Branched-chain-amino-acid aminotransferase (BCAT1) in Canis lupus

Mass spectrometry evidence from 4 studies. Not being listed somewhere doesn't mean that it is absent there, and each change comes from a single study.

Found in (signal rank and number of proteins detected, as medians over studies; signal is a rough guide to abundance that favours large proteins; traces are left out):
- cerebrospinal fluid: #150 of 1000 (1 study)
- MDCK cells (Canis lupus familiaris with Influenza A virus): #230 of 1300 (1 study)
- SI-6 cells (Canis lupus familiaris with Influenza A virus): #250 of 1300 (1 study)
- endothelial colony-forming cells: #650 of 7200 (1 study)

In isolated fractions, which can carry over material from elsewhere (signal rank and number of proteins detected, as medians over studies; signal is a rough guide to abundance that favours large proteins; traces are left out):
- cerebrospinal fluid, SEC fraction 4: #160 of 1100 (1 study)

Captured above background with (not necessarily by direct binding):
- streptavidin pull-downs of APEX2 proximity-labelled proteins from MDCK-II cells | Pals1-APEX2-EGFP with H2O2 (0 min) vs no-peroxide control | 33x (n=3)

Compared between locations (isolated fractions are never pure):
- pooled cerebrospinal fluid from dogs | SEC fraction 3 vs SEC fraction 4 | 19x lower (n=3)